# CE 18:2

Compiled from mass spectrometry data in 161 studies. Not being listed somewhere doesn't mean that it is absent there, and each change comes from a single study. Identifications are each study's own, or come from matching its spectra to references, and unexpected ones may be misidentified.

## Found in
- blood plasma (Homo sapiens): 26 studies
- liver (Mus musculus): 14 studies
- blood plasma (Mus musculus): 12 studies
- blood serum (Homo sapiens): 8 studies
- feces (Homo sapiens): 5 studies
- heart (Mus musculus): 4 studies
- blood plasma (Rattus norvegicus): 4 studies
- kidney (Mus musculus): 3 studies
- cecal contents (Mus musculus): 3 studies
- sciatic nerve (Mus musculus): 3 studies
- head (Drosophila melanogaster): 2 studies
- breast cancer cell lines (Homo sapiens): 2 studies
- kidney cancer cell lines (Homo sapiens): 2 studies
- liver cancer cell lines (Homo sapiens): 2 studies
- prostate cancer cell lines (Homo sapiens): 2 studies
- stomach cancer cell lines (Homo sapiens): 2 studies
- thyroid cancer cells (Homo sapiens): 2 studies
- urinary tract cancer cells (Homo sapiens): 2 studies
- HEK293 cells (Homo sapiens): 2 studies
- urine (Homo sapiens): 2 studies
- Huh-7 Lok cells (Homo sapiens): 2 studies
- liver (Homo sapiens): 2 studies
- MIA PaCa-2 cells (Homo sapiens): 2 studies
- Hep3B cells (Homo sapiens): 2 studies
- brain (Mus musculus): 2 studies
- ear skin (Mus musculus): 2 studies
- feces (Mus musculus): 2 studies
- skeletal muscle (Mus musculus): 2 studies
- retina (Mus musculus): 2 studies
- cerebral cortex (Mus musculus): 2 studies
- bone marrow-derived macrophages (Mus musculus): 2 studies
- olfactory bulb (Mus musculus): 2 studies
- liver tumor (Mus musculus): 2 studies
- blood serum (Mus musculus): 2 studies
- lung (Mus musculus): 2 studies
- feces (microbial community with Homo sapiens): 2 studies
- eggs (Aedes albopictus): 1 study
- bulb (Allium sativum): 1 study
- blood plasma (Bos taurus): 1 study
- uterine flush (Bos taurus): 1 study
- follicular fluid (Bos taurus): 1 study
- blood serum (Bos taurus): 1 study
- duodenum (Canis lupus familiaris): 1 study
- ileum (Canis lupus familiaris): 1 study
- blood plasma (Canis lupus familiaris): 1 study
- 17CM98 cells (Canis lupus familiaris): 1 study
- Abram cells (Canis lupus familiaris): 1 study
- Angus cells (Canis lupus familiaris): 1 study
- Bliley cells (Canis lupus familiaris): 1 study
- C2 cells (Canis lupus familiaris): 1 study
- CML6M cells (Canis lupus familiaris): 1 study
- CMT12 cells (Canis lupus familiaris): 1 study
- CMT27 cells (Canis lupus familiaris): 1 study
- CTAC cells (Canis lupus familiaris): 1 study
- D17 cells (Canis lupus familiaris): 1 study
- DH82 cells (Canis lupus familiaris): 1 study
- Gracie cells (Canis lupus familiaris): 1 study
- HMPOS cells (Canis lupus familiaris): 1 study
- Kinsey cells (Canis lupus familiaris): 1 study
- Moresco cells (Canis lupus familiaris): 1 study
- OS24 cells (Canis lupus familiaris): 1 study
- OSA8 cells (Canis lupus familiaris): 1 study
- SB cells (Canis lupus familiaris): 1 study
- Tyler1 cells (Canis lupus familiaris): 1 study
- Yamane cells (Canis lupus familiaris): 1 study
- whole body (Haemonchus contortus): 1 study
- autonomic ganglia cancer cell lines (Homo sapiens): 1 study
- biliary tract cancer cell lines (Homo sapiens): 1 study
- bone cancer cell lines (Homo sapiens): 1 study
- central nervous system cancer cell lines (Homo sapiens): 1 study
- endometrium cancer cell lines (Homo sapiens): 1 study
- haematopoietic and lymphoid cancer cell lines (Homo sapiens): 1 study
- large intestine cancer cell lines (Homo sapiens): 1 study
- lung cancer cell lines (Homo sapiens): 1 study
- esophagus cancer cell lines (Homo sapiens): 1 study
- ovary cancer cell lines (Homo sapiens): 1 study
- pancreas cancer cell lines (Homo sapiens): 1 study
- pleura cancer cell lines (Homo sapiens): 1 study
- salivary gland cancer cell lines (Homo sapiens): 1 study
- skin cancer cell lines (Homo sapiens): 1 study
- soft tissue cancer cell lines (Homo sapiens): 1 study
- upper aerodigestive tract cancer cell lines (Homo sapiens): 1 study
- SKOV3IP1 cells (Homo sapiens): 1 study
- bronchoalveolar lavage fluid (Homo sapiens): 1 study
- Huh7 cells (Homo sapiens): 1 study
- GSC 8-11 cells (Homo sapiens): 1 study
- pancreatic cyst fluid (Homo sapiens): 1 study
- skeletal muscle (Homo sapiens): 1 study
- muscle (Homo sapiens): 1 study
- cerebrospinal fluid (Homo sapiens): 1 study
- AML cell lines (Homo sapiens): 1 study
- B-cell ALL cell lines (Homo sapiens): 1 study
- B-cell lymphoma cell lines (Homo sapiens): 1 study
- CML cell lines (Homo sapiens): 1 study
- Ewing sarcoma cell lines (Homo sapiens): 1 study
- T-cell ALL cell lines (Homo sapiens): 1 study
- T-cell lymphoma cell lines (Homo sapiens): 1 study
- bile duct cancer cell lines (Homo sapiens): 1 study
- chondrosarcoma cell lines (Homo sapiens): 1 study
- colorectal cancer cell lines (Homo sapiens): 1 study
- endometrial cancer cell lines (Homo sapiens): 1 study
- esophageal cancer cell lines (Homo sapiens): 1 study
- giant cell tumor cells (Homo sapiens): 1 study
- glioma cells (Homo sapiens): 1 study
- NSCLC cell lines (Homo sapiens): 1 study
- small cell lung cancer cells (Homo sapiens): 1 study
- Burkitt lymphoma cell lines (Homo sapiens): 1 study
- diffuse large B-cell lymphoma cell lines (Homo sapiens): 1 study
- Hodgkin lymphoma cell lines (Homo sapiens): 1 study
- medulloblastoma cell lines (Homo sapiens): 1 study
- melanoma cell lines (Homo sapiens): 1 study
- mesothelioma cell lines (Homo sapiens): 1 study
- multiple myeloma cells (Homo sapiens): 1 study
- neuroblastoma cell lines (Homo sapiens): 1 study
- osteosarcoma cell lines (Homo sapiens): 1 study
- ovarian cancer cell lines (Homo sapiens): 1 study
- pancreatic cancer cell lines (Homo sapiens): 1 study
- soft tissue sarcoma cells (Homo sapiens): 1 study
- upper aerodigestive cancer cells (Homo sapiens): 1 study
- K562 cells (Homo sapiens): 1 study
- tongue (Homo sapiens): 1 study
- dedifferentiated liposarcoma cells (Homo sapiens): 1 study
- CD4+ T cells (Homo sapiens): 1 study
- breast milk (Homo sapiens): 1 study
- subcutaneous adipose tissue (Homo sapiens): 1 study
- visceral adipose tissue (Homo sapiens): 1 study
- jejunum lumen (Homo sapiens): 1 study
- prostate (Homo sapiens): 1 study
- 22Rv1 cells (Homo sapiens): 1 study
- BE(2) cells (Homo sapiens): 1 study
- CHLA-122 cells (Homo sapiens): 1 study
- CHLA-15 cells (Homo sapiens): 1 study
- bone (Homo sapiens): 1 study
- adipose stem cells (Homo sapiens): 1 study
- stool (Homo sapiens): 1 study
- HEK293T cells (Homo sapiens): 1 study
- superior frontal grey matter (Homo sapiens): 1 study
- superior frontal white matter (Homo sapiens): 1 study
- superior parietal grey matter (Homo sapiens): 1 study
- superior parietal white matter (Homo sapiens): 1 study
- thyroid (Homo sapiens): 1 study
- A375 cells (Homo sapiens): 1 study
- umbilical cord blood plasma (Homo sapiens): 1 study
- aortic valve (Homo sapiens): 1 study
- A549 cells (Homo sapiens): 1 study
- iPSC-derived microglia (Homo sapiens): 1 study
- PANC-1 cells (Homo sapiens): 1 study
- frontal cortex (Homo sapiens): 1 study
- blood (Homo sapiens): 1 study
- dorsolateral prefrontal cortex (Homo sapiens): 1 study
- HT-1080 cells (Homo sapiens): 1 study
- microglia (Homo sapiens): 1 study
- fruit (Malus domestica): 1 study
- C2C12 cells (Mus musculus): 1 study
- adrenal gland (Mus musculus): 1 study
- brown adipose tissue (Mus musculus): 1 study
- eye (Mus musculus): 1 study
- small intestine (Mus musculus): 1 study
- dorsal root ganglion (Mus musculus): 1 study
- cecum (Mus musculus): 1 study
- cecum (Mus musculus with Bacteroides thetaiotaomicron): 1 study
- entorhinal cortex (Mus musculus): 1 study
- primary visual cortex (Mus musculus): 1 study
- lung airways (Mus musculus): 1 study
- cerebellum (Mus musculus): 1 study
- hippocampus (Mus musculus): 1 study
- thalamus (Mus musculus): 1 study
- basal ganglia (Mus musculus): 1 study
- blood serum (Mus musculus with Toxoplasma gondii): 1 study
- lung (Mus musculus with Mycobacterium tuberculosis): 1 study
- bone marrow myeloid cells (Mus musculus): 1 study
- heart ventricle (Mus musculus): 1 study
- mPDAC1 cells (Mus musculus): 1 study
- pancreatic cancer cells (Mus musculus): 1 study
- CD4+ T cells (Mus musculus): 1 study
- portal vein plasma (Mus musculus): 1 study
- microglia (Mus musculus): 1 study
- cortex (Mus musculus): 1 study
- white adipose tissue (Myotis lucifugus): 1 study
- supraspinatus muscle (Rattus norvegicus): 1 study
- distal colon (Rattus norvegicus): 1 study
- colon (Rattus norvegicus): 1 study
- intestinal neoplasm (Rattus norvegicus): 1 study
- blood serum (Rattus norvegicus): 1 study
- heart (Rattus norvegicus): 1 study
- kidney (Rattus norvegicus): 1 study
- lung (Rattus norvegicus): 1 study
- liver (Rattus norvegicus): 1 study

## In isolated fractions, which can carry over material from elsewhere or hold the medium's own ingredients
- frontal cortex, extracellular vesicles (Homo sapiens): 2 studies
- corpus luteum, lipid droplets (Bos taurus): 1 study
- blood plasma, HDL (Homo sapiens): 1 study
- skeletal muscle, mitochondria (Homo sapiens): 1 study
- SH-SY5Y cells, endolysosomes (Homo sapiens): 1 study
- blood plasma, lipoprotein fractions (Mus musculus): 1 study
- kidney cortex, mitochondria (Rattus norvegicus): 1 study
- cultured cells, culture medium (Veillonella parvula): 1 study

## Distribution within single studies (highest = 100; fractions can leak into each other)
- Mus musculus: hippocampus 100, cerebral cortex 83, thalamus 77, olfactory bulb 75, down to pons 38

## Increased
- tricuspid aortic valve tissue from female patients with fibro-calcific aortic valve disease | fibrotic vs mildly diseased section | 3-fold (n=6)
- tricuspid aortic valve tissue from female patients with fibro-calcific aortic valve disease | calcific vs mildly diseased section | 2.8-fold (n=6)
- tricuspid aortic valve tissue from male patients with fibro-calcific aortic valve disease | calcific vs mildly diseased section | 1.7-fold (n=8)
- bicuspid aortic valve tissue from female patients with fibro-calcific aortic valve disease | calcific vs mildly diseased section | 3.4-fold (n=4)
- bicuspid aortic valve tissue from male patients with fibro-calcific aortic valve disease | calcific vs mildly diseased section | 2.5-fold (n=4)
- blood plasma of rats | resistant starch diet vs control starch diet | 2.3-fold (n=7)
- blood plasma of male C57BL/6 mice | high-fat diet vs control diet, at 16 weeks | 1.5-fold (n=10)
- plasma of mice bearing A375 human melanoma xenografts | long-chain triglyceride ketogenic diet vs control diet | 1.9-fold (n=11)
- plasma of mice bearing A375 human melanoma xenografts | LCT-MCT ketogenic diet vs control diet | 1.9-fold (n=10)
- plasma of mice bearing WM3000 human melanoma xenografts | long-chain triglyceride ketogenic diet vs control diet | 2.7-fold (n=12)
- plasma of mice bearing WM3000 human melanoma xenografts | LCT-MCT ketogenic diet vs control diet | 2.5-fold (n=12); this study has 4 more such comparisons
- plasma of lactating women | low vs adequate vitamin A status | 1.6-fold (n=5)
- serum of adult mice | fasted vs fed in TgL mice after tamoxifen | 1.6-fold (n=4)
- bone marrow-derived macrophages from male C57BL/6J mice | acetylated LDL preload vs untreated | 1400-fold (n=4)
- bone marrow-derived macrophages from male C57BL/6J mice | TLR3 ligand (48 h) vs untreated | 11-fold (n=4)
- bone marrow-derived macrophages from male C57BL/6J mice | TLR4 ligand (48 h) vs untreated | 6.1-fold (n=4)
- bone marrow-derived macrophages from male C57BL/6J mice | TLR7 ligand (48 h) vs untreated | 1.5-fold (n=4); this study has 2 more such comparisons
- bone marrow-derived macrophages differentiated in culture from C57BL/6J mice | TLR2 ligand (24 h) vs untreated | 1.5-fold (n=4)
- bone marrow-derived macrophages differentiated in culture from C57BL/6J mice | TLR3 ligand (24 h) vs untreated | 5.4-fold (n=4)
- bone marrow-derived macrophages differentiated in culture from C57BL/6J mice | TLR4 ligand (24 h) vs untreated | 2.6-fold (n=4)
- bone marrow-derived macrophages differentiated in culture from C57BL/6J mice | TLR7 ligand (24 h) vs untreated | 2.4-fold (n=4); this study has 6 more such comparisons
- bone marrow-derived macrophages from C57BL/6J mice | TLR3 ligand (48 h) vs untreated, wild type | 6.1-fold (n=3)
- bone marrow-derived macrophages from C57BL/6J mice | TLR4 ligand (48 h) vs untreated, wild type | 2.2-fold (n=4)
- bone marrow-derived macrophages from C57BL/6J mice | TLR3 ligand (48 h) vs untreated, TRIF knockout | 1.6-fold (n=4)
- bone marrow-derived macrophages from C57BL/6J mice | TLR3 ligand (48 h) vs untreated | 15-fold (n=4)
- bone marrow-derived macrophages from C57BL/6J mice | TLR4 ligand (48 h) vs untreated | 2.6-fold (n=4)
- bone marrow-derived macrophages from C57BL/6J mice | TLR7 ligand (48 h) vs untreated | 2-fold (n=4)
- bone marrow-derived macrophages from C57BL/6J mice | TLR4 ligand (48 h) vs untreated, in MyD88 knockout | 2-fold (n=4)
- bone marrow-derived macrophages from C57BL/6J mice, wild-type | interferon-gamma vs untreated | 1.7-fold (n=4)
- bone marrow-derived macrophages from C57BL/6J mice, wild-type | TLR3 ligand vs untreated | 5-fold (n=4)
- bone marrow-derived macrophages from C57BL/6J mice, wild-type | TLR4 ligand vs untreated | 1.5-fold (n=4)
- bone marrow-derived macrophages from C57BL/6J mice, wild-type | TLR4 ligand plus interferon-gamma vs untreated | 3.7-fold (n=4)
- bone marrow-derived macrophages from C57BL/6J mice, IFNAR knockout | TLR4 ligand plus interferon-gamma vs untreated, in IFNAR knockout cells | 2.3-fold (n=4)
- ear skin of mice at 10 weeks of age | Spade vs wild type at 10 weeks | 2.6-fold (n=3)
- human stool samples | Crohn's disease vs non-IBD controls | 2.9-fold (n=56)
- human feces | colorectal cancer vs healthy controls | 7.1-fold (n=30)
- liver of adult male C57BL/6JRcc mice | high-fat diet vs control diet after lactation, control diet from mother and during lactation | 1.7-fold (n=3)
- liver of TgL and TgLC transgenic mice injected with tamoxifen | TgLC (tamoxifen-induced LIF) vs TgL control, both fasted | 1.7-fold (n=8)
- liver of pregnant mice at gestational day 17 | LPS (24 h) vs vehicle | 1.5-fold (n=7)
- liver of Ldlr-/- mice | myriocin vs no myriocin, both on trans-fatty-acid high-fat diet | 3-fold (n=10)
- lung of adult female BALB/c mice | 12 weeks after Mycobacterium tuberculosis infection vs uninfected | 7-fold (n=5)
- FACS-sorted microglia from brains of mice | APP knock-in vs no APP knock-in, wild-type Gpr34, 16 months old | 3.1-fold (n=6)
- thioglycollate-elicited peritoneal macrophages of male mice | high cholesterol/high fat diet vs normal diet, both wild type | 15-fold (n=9)
- thioglycollate-elicited peritoneal macrophages of male mice | high cholesterol/high fat diet vs normal diet, both Ldlr knockout | 2.1-fold (n=9)
- thioglycollate-elicited peritoneal macrophages of male mice | Ldlr knockout vs wild type, both on normal diet | 9-fold (n=9)
- thioglycollate-elicited peritoneal macrophages of male mice | Ldlr knockout vs wild type, both on high cholesterol/high fat diet | 1.6-fold (n=9)

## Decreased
- blood plasma from adult patients undergoing surgery | cirrhosis vs normal liver histology | 2.3-fold (n=20)
- blood plasma of 26-week-old female mice | alkylglycerol diet vs standard chow, in dilated cardiomyopathy | 1.9-fold (n=7)
- blood plasma of 26-week-old female mice | alkylglycerol diet vs standard chow, in non-transgenic mice | 3.1-fold (n=11)
- blood plasma of adult human donors | diabetic kidney disease vs healthy control | 1.7-fold (n=15)
- bone marrow-derived macrophages from C57BL/6J mice, IFNAR knockout | TLR4 ligand vs untreated, in IFNAR knockout cells | 1.6-fold (n=4)
- bone marrow-derived macrophages from mice | LPS plus IFNγ vs untreated | 3.7-fold (n=4)
- stool of healthy adult volunteers | vegan diet vs omnivore diet | 2-fold (n=8)
- heads of adult Drosophila melanogaster | neuronal human alpha-synuclein expression vs control | 1.8-fold (n=3)
- ventricles of 26-week-old female mice | alkylglycerol diet vs standard chow, in dilated cardiomyopathy | 2-fold (n=7)
- human K562 cells | 1000 nM methotrexate (24 h) vs vehicle | 2.6-fold (n=10)
- liver of male humanized PPARa mice | PFOA vs vehicle | 2.3-fold (n=5)
- liver of adult male mice | chronic 10% CCl4 vs olive oil control | 1.6-fold (n=6)
- liver of pregnant mice at gestational day 17 | LPS (5 h) vs vehicle | 1.6-fold (n=7)
- KrasG12D; Trp53-null mouse pancreatic ductal adenocarcinoma cells (mPDAC1) cultured in RPMI-1640 | lipid-depleted vs lipid-replete serum, in RPMI | 56-fold (n=3)
- KrasG12D; Trp53-null mouse pancreatic ductal adenocarcinoma cells (mPDAC1) cultured in TIFM | lipid-depleted vs lipid-replete serum, in TIFM | 1.7-fold (n=3)
- KrasG12D; Trp53-null mouse pancreatic ductal adenocarcinoma cells (mPDAC1) cultured in TIFM supplemented with 1.149 mM arginine | lipid-depleted vs lipid-replete serum, in TIFM + arginine | 1.7-fold (n=3)
- sciatic nerve of mice | db/db diabetic vs db/m control | 2.5-fold (n=10)
- differentiated human subcutaneous adipocytes from cultured primary preadipocytes | GNB1 siRNA knockdown vs negative control siRNA | 1.9-fold (n=3)
- subcutaneous white adipose tissue pools from humans | obese vs lean, subcutaneous depot | 3-fold (n=3)
- visceral white adipose tissue pools from humans | obese vs lean, visceral depot | 3.2-fold (n=3)